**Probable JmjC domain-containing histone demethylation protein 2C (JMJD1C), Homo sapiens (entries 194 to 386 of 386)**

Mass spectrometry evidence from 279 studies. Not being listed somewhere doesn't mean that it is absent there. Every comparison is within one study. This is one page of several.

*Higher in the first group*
- chronic heat stress 39 °C for 4 days vs 37 °C, Hsp90α knockout — human HEK293T cells — 2.1× (n=3)
- MG132 (from 2 h after infection) vs no MG132, in vaccinia virus infection at 12 h — human HFFF-TERT fibroblasts — 1.7× (n=3)
- MVA infection with cytosine arabinoside (18 h) vs mock-infected — human HFFF-TERT telomerase-immortalised foreskin fibroblasts — 2× (n=2)
- NCGC-6782 (1 µM, 24 h) vs DMSO — human HT-1080 cells — 1.9× (n=4)
- iPSC 201B7 vs parental dermal fibroblasts — human induced pluripotent stem cells 201B7 vs human dermal fibroblasts HDF1388 in culture — 16× (n=3)
- TGF-β1 vs untreated — human LX-2 hepatic stellate cell line lysates — 1.6× (n=6)
- palbociclib alone (enlarged) vs palbociclib plus Torin1 for 6 days — human RPE1 cells arrested in G1 with palbociclib — 1.5× (n=3)
- 10-fold excess cysteine vs complete medium (24 h) — human SKBR3 cells — 1.6× (n=3)

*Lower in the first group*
- 6 Gy irradiation (48 h) vs untreated, in PBRM1 knockout cells — human 1BR3-hTERT immortalized fibroblasts — 1.3× (n=2)
- 22Rv1 prostate cancer cells vs benign RWPE-1 cells, both in MEM — human 22Rv1 prostate cancer cells vs human RWPE-1 benign prostate epithelial cells — quantified only in RWPE-1 MEM (n=3)
- bleomycin (60 ug/mL, 72 h) vs DMSO control — human A549 lung adenocarcinoma cells — 1.6× (n=5)
- cisplatin vs dimethylformamide vehicle — human A549 lung carcinoma cells — 1.7× (n=5)
- EBV infection (4 days) vs uninfected — primary B cells isolated from human peripheral blood and cultured — 1.4× (n=3)
- EBV infection (7 days) vs uninfected — primary B cells isolated from human peripheral blood and cultured — 1.4× (n=3)
- EBV infection (14 days) vs uninfected — primary B cells isolated from human peripheral blood and cultured — 1.5× (n=3)
- EBV infection (28 days) vs uninfected — primary B cells isolated from human peripheral blood and cultured — 1.4× (n=3)
- SARS-CoV-2 infection (24 h) vs mock — human Calu-3 cells — 1.4× (n=3)
- day 70 vs day 0 of differentiation — human cerebral organoids derived from stem cells — 1.6× (n=4)
- day 120 vs day 0 of differentiation — human cerebral organoids derived from stem cells — 1.8× (n=4)
- menadione vs untreated — human DU145 prostate cancer cells — 1.6× (n=4)
- embryoid bodies vs iPSCs — embryoid bodies differentiated from human hi12 iPSCs vs human hi12 induced pluripotent stem cells — 1.9× (n=3)
- embryoid body differentiation vs undifferentiated stem cells — embryoid bodies differentiated from human H9 embryonic stem cells vs human H9 embryonic stem cells — 1.4× (n=3)
- embryoid body differentiation vs undifferentiated stem cells — embryoid bodies differentiated from human HS980 embryonic stem cells vs human HS980 embryonic stem cells — 1.9× (n=3)
- indisulam (24 h) vs DMSO — human HCT116 cells — 1.9× (n=6)
- cycloheximide (100 µg/ml, 24 h) vs DMSO — human HEK293 cells — 1.4× (n=3)
- CC-885 (1 µM, 24 h) vs DMSO — human HEK293 cells — 1.3× (n=3)
- hypoxia (1% O2, 1 week) vs normoxia (21% O2) — human HEK293 wild-type cells — 1.5× (n=3)
- narciclasine (24 h) vs DMSO — human HMC3 microglial cells — 2.2× (n=3)
- Torin2 (24 h) vs DMSO — human HMC3 microglial cells — 1.8× (n=3)
- 10 µM DUBTAC A1 (48 h) vs DMSO — human Huh7 cells — 1.5× (n=3)
- Inflachromene (5 days) vs untreated — proliferative early-passage human IMR90 lung fibroblasts — 2.2× (n=3)
- induced hepatocytes vs iPSCs, both control — induced hepatocytes differentiated from human iPSCs in culture vs human induced pluripotent stem cells — 3.5× (n=5)
- Ngn2-induced neurons (18 days) vs hiPSCs — human hiPSC-derived Ngn2-induced neurons vs human hiPSCs — 9.3× (n=2)
- day 1 vs day 0 of neuronal differentiation — H9 human embryonic stem cells differentiating into induced neurons by NGN2 induction — 1.3× (n=2)
- day 2 vs day 0 of neuronal differentiation — H9 human embryonic stem cells differentiating into induced neurons by NGN2 induction — 2.3× (n=2)
- day 4 vs day 0 of neuronal differentiation — H9 human embryonic stem cells differentiating into induced neurons by NGN2 induction — 3× (n=2)
- day 6 vs day 0 of neuronal differentiation — H9 human embryonic stem cells differentiating into induced neurons by NGN2 induction — 3.2× (n=2); this study has 3 more such comparisons
- day 40 neurons vs undifferentiated iPSCs — human iPSC-derived NGN2-induced glial-free excitatory neurons (igNeurons) differentiated from iPSCs — quantified only in iPSC day 0 (n=3)
- day 7 of neuronal induction vs undifferentiated iPSCs — human iPSC-derived cells carrying doxycycline-inducible NGN2, cultured feeder-free — 5.3× (n=3)
- day 14 of neuronal induction vs undifferentiated iPSCs — human iPSC-derived cells carrying doxycycline-inducible NGN2, cultured feeder-free — 5.3× (n=3)
- iPSC-derived endothelial cells (day 21) vs undifferentiated iPSCs — human iPSC-derived endothelial cells vs human induced pluripotent stem cells — 10× (n=3)
- day 17 of differentiation vs day 0 — human induced pluripotent stem cells differentiated into keratinocytes in culture — 3.3× (n=5)
- day 3 of neuronal differentiation vs undifferentiated iPSCs — human KOLF2.1J iPSCs differentiated into neurons in culture — 3.1× (n=5)
- day 7 of neuronal differentiation vs undifferentiated iPSCs — human KOLF2.1J iPSCs differentiated into neurons in culture — 7.2× (n=5)
- day 10 of neuronal differentiation vs undifferentiated iPSCs — human KOLF2.1J iPSCs differentiated into neurons in culture — 40× (n=5)
- day 14 of neuronal differentiation vs undifferentiated iPSCs — human KOLF2.1J iPSCs differentiated into neurons in culture — 810× (n=5)
- day 28 of neuronal differentiation vs undifferentiated iPSCs — human KOLF2.1J iPSCs differentiated into neurons in culture — 960× (n=5)
- day 1 vs day 0 of doxycycline-induced NGN3 differentiation — human NGN3-inducible iPSC-derived neurons (NGN3m line) differentiated in culture — 1.5× (n=3)
- day 5 vs day 0 of doxycycline-induced NGN3 differentiation — human NGN3-inducible iPSC-derived neurons (NGN3m line) differentiated in culture — quantified only in Day 0 (n=3)
- day 9 of differentiation vs day 0 iPSCs — human Ff-I01 iPSCs differentiated into hepatocyte-like cells in 2D culture — 1.4× (n=3)
- day 11 of differentiation vs day 0 iPSCs — human Ff-I01 iPSCs differentiated into hepatocyte-like cells in 2D culture — 1.5× (n=3)
- day 13 of differentiation vs day 0 iPSCs — human Ff-I01 iPSCs differentiated into hepatocyte-like cells in 2D culture — 2.3× (n=3)
- day 17 of differentiation vs day 0 iPSCs — human Ff-I01 iPSCs differentiated into hepatocyte-like cells in 2D culture — 3.4× (n=2)
- day 21 of differentiation vs day 0 iPSCs — human Ff-I01 iPSCs differentiated into hepatocyte-like cells in 2D culture — 3.4× (n=3)
- differentiation day 4 (96 h) vs proliferating myoblasts (day -1) — immortalized human KM155C25 skeletal muscle satellite cells — 1.4× (n=3)
- LNCaP prostate cancer cells vs benign RWPE-1 cells, both in MEM — human LNCaP prostate cancer cells vs human RWPE-1 benign prostate epithelial cells — 1.9× (n=3)
- long-term estrogen-deprived (LTED) vs parental, both serum-starved and unstimulated — human MCF7 breast cancer cells — 4.6× (n=3)
- tamoxifen-resistant (TAMR) vs parental, both serum-starved and unstimulated — human MCF7 breast cancer cells — 2.2× (n=3)
- long-term estrogen-deprived (LTED) cells in their own estrogen-free medium vs parental cells in normal medium — human MCF7 breast cancer cells — 2× (n=3)
- palbociclib (7 days) vs DMSO, in serum-containing medium — human MDA-MB-231 breast cancer cells — 2× (n=2)
- palbociclib (7 days) vs DMSO, serum-free medium for the last 24 h — human MDA-MB-231 breast cancer cells — 2× (n=3)
- day 21 neural stem cells vs day 0 iPSCs — 3D neural stem cell spheroids derived from human SBAD2 iPSCs by neural induction vs human SBAD2 induced pluripotent stem cells — quantified only in hiPSC D0 (n=5)
- RMC-7977 (168 h) vs DMSO — human PANC-1 pancreatic cancer cells — 2× (n=3)
- day 59 duct-like organoids vs day 13 pancreatic progenitors — pancreatic cells differentiated in vitro from human embryonic stem cell line HUES8 — 1.4× (n=3)
- 5 uM brequinar (24 h) vs DMSO — human PaTu-8902 pancreatic cancer cells — 1.3× (n=3)
- 5 uM brequinar (24 h) vs DMSO — human PaTu-8988T pancreatic cancer cells — 1.6× (n=3)
- day 8 vs day 0 of neuronal induction, 2D culture — human ReNcell neural stem cells differentiated into neurons — 1.4× (n=2)
- day 18 vs day 0 of neuronal induction, 2D culture — human ReNcell neural stem cells differentiated into neurons — 1.5× (n=2)
- differentiation for 10 days vs undifferentiated, wild type — human SH-SY5Y neuroblastoma cells — 1.9× (n=3)
- Semliki Forest virus infection vs mock — human THP-1 cells — 1.6× (n=4)
- 2% DMSO vs N2B27 medium without DMSO — human naive pluripotent stem cells differentiated in 2D culture toward trophectoderm — 1.6×
- reconditioning with whole blood vs decellularized — tissue-engineered human veins — 1.6× (n=15)

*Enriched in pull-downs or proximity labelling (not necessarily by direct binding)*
- N-terminal miniTurbo-SOX10 pull-down vs NLS-miniTurbo control — streptavidin pull-downs of biotinylated proteins from human A375 melanoma cells expressing miniTurbo-tagged SOX10 vs streptavidin pull-downs of biotinylated proteins from human A375 melanoma cells expressing nuclear-localized miniTurbo — quantified only in mT-SOX10 (n=3)
- BRD9-TurboID vs mCherry-TurboID control — streptavidin pull-downs of biotinylated proteins from human A549 cells expressing BRD9-TurboID vs streptavidin pull-downs of biotinylated proteins from human A549 cells expressing mCherry-TurboID — 6.9× (n=3)
- BirA*-TLK2 pull-down vs BirA* alone — streptavidin pull-downs of biotinylated proteins from human AD-293 cells transiently expressing BirA* fusions, grown with biotin — 5.4× (n=9)
- PU.1-BirA vs NLS-BirA — BirA fusion streptavidin pull-downs from human CTV-1 cells — 3.3× (n=3)
- BirA*-GR pull-down vs BirA* alone, both with dexamethasone — BioID streptavidin pull-downs of BirA*-GR from human Flp-In T-REx 293 cells vs streptavidin pull-downs of BirA* control from human Flp-In T-REx 293 cells — 10× (n=2)
- BirA*-CAPAM pull-down vs BirA* alone — streptavidin BioID pull-downs from human HEK293 T-REx Flp-In cells — 2.6× (n=3)
- BirA*-CAPAM pull-down vs NLS-BirA* — streptavidin BioID pull-downs from human HEK293 T-REx Flp-In cells — 3.1× (n=3)
- METTL3-BirA* (C-terminal) pull-down vs BirA* alone — streptavidin BioID pull-downs from human HEK293 T-REx Flp-In cells — 2.6× (n=4)
- METTL3-BirA* (C-terminal) pull-down vs NLS-BirA* — streptavidin BioID pull-downs from human HEK293 T-REx Flp-In cells — 2.1× (n=4)
- base-edited endogenous p53-BirA* fusion vs uncut T2A-BirA* cells (no guide RNA) — streptavidin pull-downs from human HCT116 cells — 3.4× (n=3)
- FlagBirA*-FBXO38 BioID vs FlagBirA* alone — streptavidin BioID pull-downs from human Flp-In T-REx 293 cells — 10× (n=2)
- BirA*Flag-tLT330 pull-down vs BirA*Flag alone — streptavidin pull-downs from human HEK293 cells — 2.8× (n=3)
- tLT330-BirA*Flag pull-down vs BirA*Flag alone — streptavidin pull-downs from human HEK293 cells — 3.1× (n=3)
- HDAC1-BirA* pull-down vs BirA*-NLS — streptavidin pull-downs from human HEK293T cells transiently expressing BirA* fusion proteins — 3× (n=3)
- BirA*-CoREST1 pull-down vs BirA*-NLS — streptavidin pull-downs from human HEK293T cells transiently expressing BirA* fusion proteins — 2.9× (n=3)
- BirA*-PHF21A pull-down vs BirA*-NLS — streptavidin pull-downs from human HEK293T cells transiently expressing BirA* fusion proteins — 2.8× (n=3)
- N-terminal BirA-PAX3-FOXO1 proximity labelling vs BirA alone — streptavidin pull-downs of biotinylated proteins from human HEK293T cells — 50× (n=4)
- C-terminal BirA-PAX3-FOXO1 proximity labelling vs BirA alone — streptavidin pull-downs of biotinylated proteins from human HEK293T cells — 100× (n=4)
- BioID-Myc-EYA4 pull-down vs BioID-Myc alone — streptavidin pull-downs of biotinylated proteins from human HEK293T cells expressing BioID-Myc constructs — 49× (n=4)
- TRMT112-BirA* pull-down vs BirA* alone — BioID streptavidin pull-downs from human HEK293T cells — 4.9× (n=5)
- TRMT112-BirA* pull-down vs eGFP-BirA* — BioID streptavidin pull-downs from human HEK293T cells — 3.8× (n=5)
- ZNF746 miniTurbo pull-down (DMSO) vs NLS-miniTurbo control — streptavidin pull-downs of biotinylated proteins from human HEK293T cells expressing miniTurbo fusions — quantified only in ZNF746 DMSO (n=3)
- BirA-TAZ pull-down vs BirA empty — streptavidin BioID pull-downs from human LX-2 hepatic stellate cells — quantified only in BirA-TAZ (n=3)
- DeltaPX-Tks5-BirA* pull-down vs BirA* alone pull-down — avidin pull-downs of biotinylated proteins from human MDA-MB-231 breast cancer cells stably expressing BirA* fusions, grown on gelatin with biotin — quantified only in DeltaPX-Tks5-BirA* (n=2)
- IRF9-TurboID vs TurboID-GFP, both with IFN-α2 for 120 min — streptavidin pull-downs of biotinylated proteins from human MRC-5/hTERT lung fibroblasts expressing TurboID fusions — 3.2× (n=3)
- C/EBPα p42-BirA vs BirA alone — neutravidin pull-downs of biotinylated proteins from human NB4 cells expressing BirA ligase — 6.9× (n=8)
- C/EBPα p30-BirA vs BirA alone — neutravidin pull-downs of biotinylated proteins from human NB4 cells expressing BirA ligase — 3.9× (n=4)
- FOXA1-BioID vs GFP-BioID — streptavidin pull-downs of BioID fusions from human NCI-H660 cells — quantified only in FOXA1 bait (n=3)
- FOXA2-BioID vs GFP-BioID — streptavidin pull-downs of BioID fusions from human NCI-H660 cells — quantified only in FOXA2 bait (n=3)
- myc-BirA*-TLE1 proximity labelling vs myc-BirA* alone — streptavidin pull-downs from human U2OS cells expressing myc-BirA* constructs — 4.9× (n=2)
- myc-BirA*-TLE3 proximity labelling vs myc-BirA* alone — streptavidin pull-downs from human U2OS cells expressing myc-BirA* constructs — 3.1× (n=2)

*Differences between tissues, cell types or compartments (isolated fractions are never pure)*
- nucleus vs cytosol, resting cells — Homo sapiens CD4+ T cells — 3.6× higher (n=3)
- fibroblasts vs iPSCs — Homo sapiens — 4.1× lower (n=3)
- foreskin fibroblasts vs H9 embryonic stem cells — Homo sapiens — 1.5× lower (n=3)
- foreskin fibroblasts vs HS980 embryonic stem cells — Homo sapiens — 1.9× lower (n=3)
- nuclear fraction vs cytoplasmic fraction — Homo sapiens HEK293F cells — quantified only in nucleus input (n=4)
- HT-29 cells vs iPSCs — Homo sapiens — 2.1× lower (n=3)
- HUVECs vs iPSCs — Homo sapiens — 3.7× lower (n=3)
- nucleus vs whole cell input — human neural stem cells — 2.6× higher (n=4)
- nucleus vs cytosol — human neural stem cells — 3.8× higher (n=4)
- RKO cells vs iPSCs — Homo sapiens — 1.3× lower (n=3)

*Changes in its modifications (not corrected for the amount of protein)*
- K1297 acetylation (Q15652): MS-275 (3 µM, 6 h) vs untreated — human HAP1 cells — 1.6× higher (n=3)
- K1297 acetylation (Q15652): MS-275 (3 µM, 24 h) vs untreated — human HAP1 cells — 1.7× higher (n=3)
- K1297 acetylation (Q15652): HDAC3 knockout with catalytically inactive HDAC3 vs wild type — human HAP1 cells — 3.7× higher (n=3)
- K1445 acetylation (Q15652): MS-275 (3 µM, 6 h) vs untreated — human HAP1 cells — 1.4× higher (n=3)
- K1445 acetylation (Q15652): MS-275 (3 µM, 24 h) vs untreated — human HAP1 cells — 1.9× higher (n=3)
- K1445 acetylation (Q15652): HDAC3 knockout with catalytically inactive HDAC3 vs wild type — human HAP1 cells — 2× higher (n=3)
- K552 acetylation (Q15652): HDAC3 knockout with catalytically inactive HDAC3 vs wild type — human HAP1 cells — 2.8× higher (n=3)
- S1029 phosphorylation (Q15652): 10% serum (10 min) vs untreated — human BT-474 cells — 13× lower (n=4)
- S1058 phosphorylation (Q15652): vvDD-IL2 vaccinia virus infection vs mock — human PANC-1 pancreatic carcinoma cells — 1.5× lower (n=4)
- S1058 phosphorylation (Q15652): DYRK1A(WT)-SFB overexpression vs parental — human RPE-1 retinal pigment epithelial cells — 1.5× lower (n=4)
- S1185 phosphorylation (Q15652): IGF-1 (10 nM, 15 min) vs unstimulated — human SH-SY5Y neuroblastoma cells, serum-starved for 4 h — 6.9× higher (n=6)
- S1228 phosphorylation (Q15652): 10% serum (10 min) vs untreated — human HaCaT cells — 2.2× lower (n=4)
- S1228 phosphorylation (Q15652): 10% serum (10 min) vs untreated — human ML-1 cells — 39× lower (n=4)
- S1228 phosphorylation (Q15652): kinase-dead DYRK1A(K188R)-SFB vs wild-type DYRK1A-SFB overexpression — human RPE-1 retinal pigment epithelial cells — 1.3× lower (n=4)
- S135 phosphorylation (A0A1W2PNZ9): 8 days vs 0 min of differentiation — human pluripotent stem cells differentiating into cerebral organoids — 1.4× lower (n=4)
- S137 phosphorylation (A0A1W2PNZ9): 8 days vs 0 min of differentiation — human pluripotent stem cells differentiating into cerebral organoids — 1.4× lower (n=4)
- S138 phosphorylation (A0A1W2PNZ9): 8 days vs 0 min of differentiation — human pluripotent stem cells differentiating into cerebral organoids — 1.4× lower (n=4)
- S1748 phosphorylation (Q15652): 30 min anti-IgM stimulation vs unstimulated, both with DMSO solvent — human BL-2 Burkitt lymphoma cells — 1.5× higher (n=2)
- S1807 phosphorylation (A0A1W2PNZ9): 8 days vs 0 min of differentiation — human pluripotent stem cells differentiating into cerebral organoids — 1.4× lower (n=4)
- S1871 phosphorylation (A0A1W2PNZ9): 8 days vs 0 min of differentiation — human pluripotent stem cells differentiating into cerebral organoids — 1.3× lower (n=4)
- S2007 phosphorylation (Q15652): 10% serum (10 min) vs untreated — human HaCaT cells — 120× lower (n=4)
- S2007 phosphorylation (Q15652): vvDD-IL2 vaccinia virus infection vs mock — human PANC-1 pancreatic carcinoma cells — 1.6× lower (n=4)
- S2053 phosphorylation (Q15652): 10% serum (10 min) vs untreated — human DLD-1 cells — 11× higher (n=4)
- S317 phosphorylation (Q15652): CT45 siRNA vs control siRNA, untreated — human 59M ovarian cancer cells — 2.3× higher (n=4)
- S317 phosphorylation (Q15652): CT45 siRNA vs control siRNA, carboplatin — human 59M ovarian cancer cells — 1.7× higher (n=4)
- S317 phosphorylation (Q15652): 30 min anti-IgM stimulation vs unstimulated, both with DMSO solvent — human BL-2 Burkitt lymphoma cells — 2.7× higher (n=2)
- S317 phosphorylation (Q15652): orthochromatic stage vs polychromatophilic stage — FACS-sorted erythroid cells from in vitro differentiation of human CD34+ hematopoietic stem and progenitor cells — 2.4× higher (n=4)
- S317 phosphorylation (Q15652): MRTX1257 (24 h) vs DMSO — human NCI-H358 lung cancer cells — 1.6× lower (n=4)
- S317 phosphorylation (Q15652): 10% serum (10 min) vs untreated — human HaCaT cells — 2.4× higher (n=4)
- S317 phosphorylation (Q15652): activation for 15 min vs unstimulated — human Jurkat T cells — 2.4× higher (n=3)
- S317 phosphorylation (Q15652): activation for 18 h vs unstimulated — human Jurkat T cells — 2.3× higher (n=3)
- S317 phosphorylation (Q15652): vvDD-IL2 vaccinia virus infection vs mock — human PANC-1 pancreatic carcinoma cells — 1.5× higher (n=4)
- S317 phosphorylation (Q15652): DYRK1B-SFB overexpression (doxycycline, 36 h) vs DYRK1B control line — human RPE1 epithelial cells — 1.3× lower (n=2)
- S317 phosphorylation (Q15652): additional 10% serum (10 min) vs untreated — human SU-DHL-4 cells — 1.6× higher (n=4)
- S317 and/or S320 phosphorylation (Q15652): okadaic acid vs untreated — human retinal pigment epithelial cells — 1.5× lower (n=3)
- S319 phosphorylation (Q15652): CT45 siRNA vs control siRNA, untreated — human 59M ovarian cancer cells — 2.1× higher (n=4)
- S319 phosphorylation (Q15652): CT45 siRNA vs control siRNA, carboplatin — human 59M ovarian cancer cells — 2× higher (n=4)
- S319 phosphorylation (Q15652): vvDD-IL2 vaccinia virus infection vs mock — human PANC-1 pancreatic carcinoma cells — 1.6× higher (n=4)
- S320 phosphorylation (Q15652): 30 min anti-IgM stimulation vs unstimulated, both with DMSO solvent — human BL-2 Burkitt lymphoma cells — 2.2× higher (n=2)
- S320 phosphorylation (Q15652): activation for 15 min vs unstimulated — human Jurkat T cells — 2.1× higher (n=3)
- S320 phosphorylation (Q15652): activation for 6 h vs unstimulated — human Jurkat T cells — 2.1× higher (n=3)
- S320 phosphorylation (Q15652): activation for 18 h vs unstimulated — human Jurkat T cells — 2.5× higher (n=3)
- S320 phosphorylation (Q15652): vvDD-IL2 vaccinia virus infection vs mock — human PANC-1 pancreatic carcinoma cells — 1.4× higher (n=4)
- S320 phosphorylation (Q15652): additional 10% serum (10 min) vs untreated — human SU-DHL-4 cells — 7× higher (n=4)
- S379 phosphorylation (Q15652): monkeypox virus infection (24 h) vs mock — human foreskin fibroblast HFF-1 cells — quantified only in MPXV 24 h (n=5)
- S435 phosphorylation (A0A1W2PNZ9): 4 days vs 0 min of differentiation — human pluripotent stem cells differentiating into cerebral organoids — 1.3× lower (n=4)
- S435 phosphorylation (A0A1W2PNZ9): 8 days vs 0 min of differentiation — human pluripotent stem cells differentiating into cerebral organoids — 1.5× lower (n=4)
- S448 phosphorylation (A0A1W2PNZ9): 4 days vs 0 min of differentiation — human pluripotent stem cells differentiating into cerebral organoids — 1.7× lower (n=4)
- S448 phosphorylation (A0A1W2PNZ9): 8 days vs 0 min of differentiation — human pluripotent stem cells differentiating into cerebral organoids — 1.9× lower (n=4)
- S459 phosphorylation (A0A1W2PNZ9): 8 days vs 0 min of differentiation — human pluripotent stem cells differentiating into cerebral organoids — 1.3× lower (n=4)
- S470 phosphorylation (A0A1W2PNZ9): 4 days vs 0 min of differentiation — human pluripotent stem cells differentiating into cerebral organoids — 1.5× lower (n=4)
- S470 phosphorylation (A0A1W2PNZ9): 8 days vs 0 min of differentiation — human pluripotent stem cells differentiating into cerebral organoids — 1.5× lower (n=4)
- S470 phosphorylation (A0A1W2PNZ9): 10 µM L41 (72 h) vs untreated — human U251 glioblastoma cells — 1.8× lower (n=4)
- S501 phosphorylation (Q15652): HBSS starvation (1 h) vs fed DMEM — human A549 cells — 2.6× higher (n=6)
- S501 and/or T505 phosphorylation (Q15652): CT45 siRNA vs control siRNA, untreated — human 59M ovarian cancer cells — 1.5× lower (n=4)
- S601 phosphorylation (Q15652): vvDD-IL2 vaccinia virus infection vs mock — human PANC-1 pancreatic carcinoma cells — 1.5× lower (n=4)
- S617 phosphorylation (Q15652): long-term estrogen-deprived (LTED) vs parental, both serum-starved and unstimulated — human MCF7 breast cancer cells — 6.1× lower (n=3)
- S617 phosphorylation (Q15652): okadaic acid vs untreated — human retinal pigment epithelial cells — 1.4× lower (n=3)
- S617 phosphorylation (Q15652): DYRK1B-SFB overexpression (doxycycline, 36 h) vs DYRK1B control line — human RPE1 epithelial cells — 1.5× lower (n=2)
- S641 phosphorylation (Q15652): activation for 6 h vs unstimulated — human Jurkat T cells — 1.6× higher (n=3)
- S641 phosphorylation (Q15652): cisplatin for 24 h vs untreated, V5-CT45 cells — human OVCAR5 ovarian cancer cells — 2.8× higher (n=4)
- S641 phosphorylation (Q15652): DYRK1B-SFB overexpression (doxycycline, 36 h) vs DYRK1B control line — human RPE1 epithelial cells — 1.4× lower (n=2)
- S652 phosphorylation (Q15652): cisplatin for 24 h vs untreated, V5 control cells — human OVCAR5 ovarian cancer cells — 1.9× lower (n=4)
- S652 phosphorylation (Q15652): vvDD-IL2 vaccinia virus infection vs mock — human PANC-1 pancreatic carcinoma cells — 1.4× lower (n=4)
- S652 phosphorylation (Q15652): USP7 inhibitor (4 h) vs untreated — human retinal pigment epithelial cells — 1.3× lower (n=2)
- S652 phosphorylation (Q15652): okadaic acid vs untreated — human retinal pigment epithelial cells — 1.5× lower (n=3)
- S652 phosphorylation (Q15652): DYRK1B-SFB overexpression (doxycycline, 36 h) vs DYRK1B control line — human RPE1 epithelial cells — 2.2× lower (n=2)
- S652 phosphorylation (Q15652): DYRK1A(WT)-SFB overexpression vs parental — human RPE-1 retinal pigment epithelial cells — 1.6× lower (n=4)
- S652 phosphorylation (Q15652): kinase-dead DYRK1A(K188R)-SFB vs wild-type DYRK1A-SFB overexpression — human RPE-1 retinal pigment epithelial cells — 1.5× higher (n=4)
- S761 phosphorylation (A0A1W2PNZ9): 4 days vs 0 min of differentiation — human pluripotent stem cells differentiating into cerebral organoids — 1.4× lower (n=4)
- S761 phosphorylation (A0A1W2PNZ9): 8 days vs 0 min of differentiation — human pluripotent stem cells differentiating into cerebral organoids — 1.8× lower (n=4)
- S875 phosphorylation (A0A1W2PNZ9): 4 days vs 0 min of differentiation — human pluripotent stem cells differentiating into cerebral organoids — 1.4× lower (n=4)
- S875 phosphorylation (A0A1W2PNZ9): 8 days vs 0 min of differentiation — human pluripotent stem cells differentiating into cerebral organoids — 1.7× lower (n=4)
- S876 phosphorylation (A0A1W2PNZ9): 4 days vs 0 min of differentiation — human pluripotent stem cells differentiating into cerebral organoids — 1.6× lower (n=4)
- S876 phosphorylation (A0A1W2PNZ9): 8 days vs 0 min of differentiation — human pluripotent stem cells differentiating into cerebral organoids — 1.9× lower (n=4)
- S943 phosphorylation (Q15652): 10% serum (10 min) vs untreated — human HaCaT cells — 1.7× lower (n=4)
- S943 phosphorylation (Q15652): cisplatin for 24 h vs untreated, V5-CT45 cells — human OVCAR5 ovarian cancer cells — 1.8× lower (n=4)
- S943 phosphorylation (Q15652): DYRK1B-SFB overexpression (doxycycline, 36 h) vs DYRK1B control line — human RPE1 epithelial cells — 1.3× lower (n=2)
- T505 phosphorylation (Q15652): 10% serum (10 min) vs untreated — human DLD-1 cells — 2.1× lower (n=4)
- T505 phosphorylation (Q15652): LB-100 (4 µM, 12 h) vs untreated — human SW-480 colorectal adenocarcinoma cells — 1.7× higher (n=4)